## osbpl9 (Oxysterol-binding protein), Danio rerio [A0A2R8Q9E0]

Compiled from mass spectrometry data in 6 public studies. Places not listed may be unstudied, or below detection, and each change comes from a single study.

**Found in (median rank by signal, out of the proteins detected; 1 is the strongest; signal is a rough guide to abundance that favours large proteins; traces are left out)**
  larval trunk  no. 400 of 5700 (1 study)
  embryo  no. 1800 of 3800 (1 study)
  PAC2 cells  no. 2800 of 6400 (1 study)
  liver  no. 3100 of 5200 (1 study)
  sperm  no. 3200 of 4700 (1 study)
  atrium  no. 3700 of 5300 (1 study)